## Homo sapiens IP6K1, Inositol hexakisphosphate kinase 1

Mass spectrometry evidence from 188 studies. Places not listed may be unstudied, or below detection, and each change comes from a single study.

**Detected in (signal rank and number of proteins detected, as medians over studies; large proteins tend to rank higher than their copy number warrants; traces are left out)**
• HCT-15 cells  no. 1900 of 5400 (1 study)
• D283 Med cells  no. 2600 of 9600 (1 study)
• Caco-2 cells  no. 2100 of 5500 (2 studies, 2000 to 2200)
• Purkinje cells  no. 1700 of 3400 (1 study)
• telencephalic organoids  no. 2600 of 5900 (1 study)
• dentate gyrus  no. 2400 of 4900 (1 study)
• K029A cells  no. 2900 of 6600 (1 study)
• MEG-01 cells  no. 3100 of 7300 (2 studies, 3000 to 3100)
• THP-1 macrophages (Homo sapiens with Vaccinia virus)  no. 3200 of 7200 (1 study)
• iPSC-derived dopaminergic neurons  no. 3500 of 8800 (1 study)
• CHME3 cells  no. 2300 of 3800 (1 study)
• OV231 cells  no. 3300 of 7200 (1 study)
• THP-1 macrophages  no. 3300 of 7100 (1 study)
• mesangial cells  no. 3200 of 6800 (1 study)
• articular chondrocytes  no. 3300 of 7200 (1 study)
• temporal cortex  no. 2900 of 5300 (1 study)
• Merkel cell carcinoma xenograft tumor (Homo sapiens with Mus musculus)  no. 4100 of 11000 (1 study)
• differentiated neural progenitor cells  no. 3100 of 5900 (1 study)
• OV81.2 cells  no. 3500 of 7200 (1 study)
• PEO1 cells  no. 3200 of 6300 (1 study)
• SaOS-2 cells  no. 3500 of 7000 (1 study)
• CD4+ T cells  no. 3700 of 7700 (1 study)
• neurons  no. 3200 of 5800 (1 study)
• brain  no. 3100 of 5500 (2 studies, 2300 to 4000)
• 1321N1 cells  no. 4400 of 11000 (1 study)
• HEK293T cells (Homo sapiens with Severe acute respiratory syndrome coronavirus 2)  no. 3100 of 5200 (1 study)
• double-positive cells  no. 3300 of 5800 (1 study)
• NB1 cells  no. 4000 of 8300 (2 studies, 2700 to 5300)
• perirhinal cortex  no. 3100 of 4900 (1 study)
• SK-MEL-28 cells  no. 4600 of 11000 (1 study)
• neutrophils  no. 3200 of 5000 (1 study)
• HFFF-TERT fibroblasts (Homo sapiens with Vaccinia virus)  no. 3400 of 5800 (1 study)
• iPSC-derived astrocytes (Homo sapiens with JC polyomavirus)  no. 3900 of 7600 (1 study)
• iPSC-derived cortical neurons  no. 3100 of 4600 (1 study)
• GSC456 glioblastoma stem cells  no. 3800 of 7000 (1 study)
• iPSC-derived neuronal cells  no. 4000 of 7600 (1 study)
• cerebral cortex  no. 3600 of 6100 (2 studies, 3300 to 4000)
• HCCLM3 cells  no. 3600 of 5800 (1 study)
• cortical organoids  no. 3300 of 4900 (1 study)
• cultured adipocytes  no. 3700 of 6000 (1 study)
• induced hepatocytes  no. 3600 of 5900 (1 study)
• T-ALL cells  no. 4100 of 7500 (1 study)
• cerebral organoids  no. 4100 of 7300 (2 studies, 3900 to 4300)
• fibroblasts (Homo sapiens with Murine respirovirus)  no. 4100 of 7300 (1 study)
• Huh7 cells (Homo sapiens with SARS coronavirus)  no. 3900 of 6500 (1 study)
• HEK293 cells  no. 4300 of 7700 (13 studies, middle half 3400 to 5600)
• OVCAR-3 cells  no. 4600 of 8700 (2 studies, 3300 to 5800)
• hippocampus  no. 3600 of 5300 (1 study)
• HCT116 cells  no. 4700 of 9000 (3 studies, 3100 to 5400)
• fibroblasts  no. 4200 of 7300 (1 study)
• U1 cells (Homo sapiens with Human immunodeficiency virus 1)  no. 4000 of 6400 (1 study)
• LM2 cells  no. 4200 of 7400 (1 study)
• Jurkat cells  no. 4400 of 8100 (4 studies, 3000 to 5600)
• cancer cell lines  no. 4200 of 7300 (1 study)
• Ishikawa cells  no. 4100 of 6800 (1 study)
• CA1 region of hippocampus  no. 3700 of 5300 (1 study)
• renal proximal tubular epithelial cells (Homo sapiens with BK polyomavirus)  no. 4300 of 7500 (1 study)
• hESC-derived organoids  no. 4300 of 7200 (1 study)
• white matter  no. 4200 of 6900 (1 study)
• BLM cells  no. 4400 of 7700 (1 study)
• HFFF2 cells (Homo sapiens with Human betaherpesvirus 5)  no. 4200 of 6800 (1 study)
• midbrain organoids  no. 4000 of 6300 (1 study)
• iPSC-derived neural cells  no. 4600 of 8300 (1 study)
• medulloblastoma  no. 4600 of 8200 (1 study)
• 22Rv1 cells  no. 4300 of 7000 (2 studies, 4200 to 4400)
• medulloblastoma tumor  no. 4700 of 8300 (1 study)
• HFFF-TERT fibroblasts (Homo sapiens with Human betaherpesvirus 5)  no. 4500 of 7800 (1 study)
• HEK293T cells  no. 4400 of 7100 (14 studies, middle half 3800 to 5000)
• neural progenitor cells  no. 4300 of 6700 (2 studies, 3300 to 5200)
• pancreatic islets  no. 4300 of 6900 (1 study)
• mammary xenograft tumor (Homo sapiens with Mus musculus)  no. 4700 of 8100 (1 study)
• RKO cells  no. 4500 of 7300 (3 studies, 3100 to 5200)
• Huh7 cells  no. 4500 of 7400 (3 studies, 2000 to 5600)
• MDA-MB-468 cells  no. 5500 of 11000 (1 study)
• THP-1 cells  no. 4000 of 5900 (1 study)
• HFFF-TERT fibroblasts (Homo sapiens with human cytomegalovirus)  no. 4000 of 5800 (1 study)
• renal proximal tubular epithelial cells  no. 4600 of 7500 (1 study)
• HFFF-TERT fibroblasts  no. 4500 of 6900 (2 studies, 3300 to 5600)
• KBM-7 cells  no. 4700 of 7500 (1 study)
• liver sinusoidal endothelial cells  no. 4500 of 6800 (1 study)
• U2OS cells  no. 4700 of 7700 (4 studies, 4400 to 5300)
• embryoid bodies  no. 5300 of 9500 (1 study)
• SW620 cells  no. 4600 of 7200 (1 study)
• A375 cells  no. 4700 of 7400 (4 studies, 3800 to 5200)
• prefrontal cortex  no. 5000 of 8500 (1 study)
• valve interstitial cells  no. 4800 of 7600 (1 study)
• AML cells  no. 4500 of 6600 (1 study)
• lymphoma cell lines  no. 5200 of 9100 (1 study)
• MEL202 R625G-DEG cells  no. 4900 of 7900 (1 study)
• U937 cells  no. 4500 of 6800 (2 studies, 4100 to 5000)
• iPSC-derived microglia  no. 4500 of 6700 (2 studies, 4200 to 4800)
• skin organoid epidermis  no. 4600 of 7100 (1 study)
• glioma stem cells  no. 5100 of 8500 (2 studies, 4600 to 5600)
• MDA-MB-231 cells  no. 5300 of 9300 (4 studies, 5000 to 6000)
• MCF7 cells  no. 5100 of 8400 (4 studies, 4400 to 5800)
• N/TERT-1 keratinocytes  no. 4600 of 6900 (1 study)
• kidney tubulointerstitium  no. 4600 of 6800 (1 study)
• A549 cells  no. 4800 of 7500 (1 study)
• synovial membrane  no. 4700 of 7000 (1 study)
• SH-SY5Y cells  no. 5400 of 9400 (4 studies, 3800 to 6200)
• SNU-C5 cells (Homo sapiens with Escherichia coli)  no. 5400 of 9100 (1 study)
• SNU-C5 cells  no. 5000 of 8000 (1 study)
• OECM-1 cells  no. 4600 of 6700 (1 study)
• Huh7 cells (Homo sapiens with MERS coronavirus)  no. 4700 of 6900 (1 study)
• LS1034 cells  no. 5000 of 7900 (1 study)
• MIA PaCa-2 cells  no. 4700 of 7000 (1 study)
• PANC-1 cells  no. 5300 of 8500 (2 studies, 4800 to 5700)
• NCI-H1975 cells  no. 5100 of 7900 (1 study)
• SK-MEL-2 cells  no. 5200 of 8000 (1 study)
• HT-1080 cells  no. 5400 of 8900 (1 study)
• HAP1 cells  no. 4900 of 7200 (5 studies, 4300 to 5700)
• fibroblasts (Homo sapiens with Human betaherpesvirus 5)  no. 4800 of 6900 (1 study)
• SW480 cells  no. 5500 of 8800 (2 studies, 4700 to 6200)
• induced pluripotent stem cells  no. 5200 of 8000 (3 studies, 3300 to 5600)
• K562 cells  no. 5100 of 7700 (5 studies, 4300 to 5600)
• PC-3 cells  no. 5100 of 7500 (4 studies, 4300 to 5300)
• placenta barrier model  no. 4900 of 7000 (1 study)
• ARPE-19 cells  no. 5300 of 8300 (1 study)
• MCF7 and T47D cells  no. 5000 of 7400 (1 study)
• SK-MEL-147 cells  no. 5300 of 8000 (1 study)
• 1BR3-hTERT cells  no. 5100 of 7400 (1 study)
• LPS141 cells  no. 5400 of 8200 (1 study)
• RC-K8 cells  no. 5300 of 7800 (1 study)
• HepG2 cells  no. 5500 of 8200 (3 studies, 5400 to 5700)
• LS180 cells  no. 6400 of 11000 (1 study)
• SW1463 cells  no. 5700 of 8600 (1 study)
• NALM-6 cells  no. 5700 of 8100 (1 study)
• mobilized peripheral blood CD34+ cells  no. 5800 of 8300 (1 study)
• embryonic stem cells  no. 6100 of 9300 (2 studies, 5700 to 6500)
• endothelial colony forming cells  no. 5800 of 8300 (1 study)
• foreskin fibroblasts  no. 6000 of 9000 (1 study)
• DLD-1 cells  no. 6200 of 9300 (2 studies, 5700 to 6700)
• NCI-H660 cells  no. 6200 of 9500 (1 study)
• T-REx-293 cells  no. 6100 of 8900 (1 study)
• HT-29 cells  no. 6300 of 9400 (2 studies, 6200 to 6400)
• prostate cancer cells  no. 6500 of 9600 (1 study)
• iPSC-derived cardiomyocytes  no. 6900 of 11000 (1 study)
• kidney tubular epithelial cells  no. 6400 of 9200 (1 study)

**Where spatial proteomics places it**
• nuclear outer membrane-endoplasmic reticulum membrane network  HEK293 cells
• endoplasmic reticulum (UniProt gives cytoplasm and nucleus)  HEK293 cells

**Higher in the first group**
• 22Rv1 prostate cancer cells vs benign RWPE-1 cells, both in MEM — human 22Rv1 prostate cancer cells vs human RWPE-1 benign prostate epithelial cells — 1.6-fold (n=3)
• EBV infection (4 days) vs uninfected — primary B cells isolated from human peripheral blood and cultured — 1.6-fold (n=3)
• EBV infection (7 days) vs uninfected — primary B cells isolated from human peripheral blood and cultured — 1.4-fold (n=3)
• EBV infection (14 days) vs uninfected — primary B cells isolated from human peripheral blood and cultured — 1.4-fold (n=3)
• day 70 vs day 0 of differentiation — human cerebral organoids derived from stem cells — 1.6-fold (n=4)
• day 120 vs day 0 of differentiation — human cerebral organoids derived from stem cells — 1.8-fold (n=4)
• orthochromatic stage vs polychromatophilic stage — FACS-sorted erythroid cells from in vitro differentiation of human CD34+ hematopoietic stem and progenitor cells — 1.6-fold (n=4)
• hypoxia (1% O2, 1 week) vs normoxia (21% O2) — human HEK293 wild-type cells — 1.6-fold (n=3)
• MG132 vs DMSO in cysteine-free medium — human HEK293T cells — 1.6-fold (n=4)
• MARCHF6 knockout vs non-targeting control — human HEK293T cells — 1.3-fold (n=3)
• induced hepatocytes vs iPSCs, both control — induced hepatocytes differentiated from human iPSCs in culture vs human induced pluripotent stem cells — 1.7-fold (n=5)
• day 10 vs day 0 of neuronal differentiation — H9 human embryonic stem cells differentiating into induced neurons by NGN2 induction — 1.4-fold (n=2)
• day 12 vs day 0 of neuronal differentiation — H9 human embryonic stem cells differentiating into induced neurons by NGN2 induction — 1.5-fold (n=2)
• day 14 of neuronal induction vs undifferentiated iPSCs — human iPSC-derived cells carrying doxycycline-inducible NGN2, cultured feeder-free — 1.9-fold (n=3)
• day 17 of differentiation vs day 0 iPSCs — human Ff-I01 iPSCs differentiated into hepatocyte-like cells in 2D culture — 2.3-fold (n=2)
• day 21 of differentiation vs day 0 iPSCs — human Ff-I01 iPSCs differentiated into hepatocyte-like cells in 2D culture — 1.6-fold (n=3)
• 5 uM brequinar (7 days) vs DMSO — human PaTu-8902 pancreatic cancer cells — 1.5-fold (n=3)
• PC3 prostate cancer cells vs benign RWPE-1 cells, both in MEM — human PC3 prostate cancer cells vs human RWPE-1 benign prostate epithelial cells — 2-fold (n=3)
• temozolomide for 6 days vs untreated — human U251 glioblastoma cells under continuous temozolomide treatment — 1.8-fold (n=5)
• temozolomide for 10 days vs untreated — human U251 glioblastoma cells under continuous temozolomide treatment — 1.7-fold (n=5)
• prostratin vs untreated — human U937 promonocytic cells — 1.3-fold (n=3)

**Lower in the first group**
• c9+FTLD-TDP vs healthy control — brain tissue from human donors — 2.2-fold (n=10)
• SARS-CoV infection vs mock, both vehicle-treated — primary normal human bronchial epithelial cells (NHBE) grown in culture — 1.7-fold (n=6)
• SARS-CoV-2 infection vs mock, both vehicle-treated — primary normal human bronchial epithelial cells (NHBE) grown in culture — 1.8-fold (n=6)
• cerebral amyloid angiopathy vs non-demented controls (Braak 0-3) — frontal cortex tissue homogenates from human donors — 1.5-fold (n=5)
• gefitinib-resistant HCC827/GR vs parental HCC827 — human HCC827 lung adenocarcinoma cells — 1.8-fold (n=3)
• iPSC-derived endothelial cells (day 21) vs undifferentiated iPSCs — human iPSC-derived endothelial cells vs human induced pluripotent stem cells — 2.9-fold (n=3)
• day 10 of neuronal differentiation vs undifferentiated iPSCs — human KOLF2.1J iPSCs differentiated into neurons in culture — 2.6-fold (n=5)
• day 14 of neuronal differentiation vs undifferentiated iPSCs — human KOLF2.1J iPSCs differentiated into neurons in culture — 1.9-fold (n=5)
• day 7 of differentiation vs day 0 iPSCs — human Ff-I01 iPSCs differentiated into hepatocyte-like cells in 2D culture — 1.3-fold (n=3)
• co-culture with neural progenitor cells vs spheroids alone — human MCF-7 breast cancer cells FACS-sorted from 3D spheroids — 1.4-fold (n=4)
• palbociclib (7 days) vs DMSO, in serum-containing medium — human MDA-MB-231 breast cancer cells — 1.4-fold (n=2)

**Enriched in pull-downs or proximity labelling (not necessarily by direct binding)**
• PSMC2-BirA* pull-down vs BirA* alone — streptavidin pull-downs from human HEK293T (Flp-In T-REx 293) cells with tetracycline-induced expression of the biotin ligase BirA*, grown with biotin — 7.1-fold (n=4)

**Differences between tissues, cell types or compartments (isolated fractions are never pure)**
• membrane/organelle fraction vs cytosol, resting cells — Homo sapiens CD4+ T cells — 1.5-fold higher (n=3)
• HCT116 vs HCT15 cells, both with BSA vehicle — Homo sapiens — 2.2-fold lower (n=6)
• microsomes vs cell lysate — human HEK293T cells expressing cleavable epitope-tagged REEP5 — 2-fold higher (n=3)

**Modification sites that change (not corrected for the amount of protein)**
• S127 phosphorylation (Q92551): 4 days vs 0 min of differentiation — human pluripotent stem cells differentiating into cerebral organoids — 2.1-fold higher (n=4)
• S127 phosphorylation (Q92551): 8 days vs 0 min of differentiation — human pluripotent stem cells differentiating into cerebral organoids — 1.5-fold higher (n=4)
• S139 phosphorylation (Q92551): 10% serum (10 min) vs untreated — human cardiac myocytes (HCM) in culture — 8.5-fold higher (n=4)
• S139 phosphorylation (Q92551): vvDD-IL2 vaccinia virus infection vs mock — human PANC-1 pancreatic carcinoma cells — 2-fold higher (n=4)
• S146 phosphorylation (Q92551): vvDD-IL2 vaccinia virus infection vs mock — human PANC-1 pancreatic carcinoma cells — 2.1-fold higher (n=4)
• S151 phosphorylation (Q92551): trametinib (1 µM, 2 h) vs DMSO — human WM239a melanoma cells stably expressing BRAF V600E — 2.8-fold lower (n=4)
• S197 phosphorylation (Q92551): Prostetin (250 nM, 1 h) vs DMSO, both stimulated with bFGF — human D425 medulloblastoma cells — 1.5-fold lower (n=3)